## Vitis vinifera ADF-H domain-containing protein (VIT_08s0040g03360) [D7TQ86]

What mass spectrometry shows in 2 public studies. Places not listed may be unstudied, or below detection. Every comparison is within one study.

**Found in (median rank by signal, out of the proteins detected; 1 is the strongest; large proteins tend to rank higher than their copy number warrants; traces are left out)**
  leaf petiole (Vitis vinifera with Grapevine red blotch virus): rank 1400 of 4000 (1 study)
  leaf petiole: rank 1400 of 3900 (1 study)

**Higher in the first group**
  veraison vs pre-veraison — berry mesocarp of Niagara Rosada grapevine — 1.7-fold (n=3)
  post-veraison vs pre-veraison — berry mesocarp of Niagara Rosada grapevine — 2.1-fold (n=3)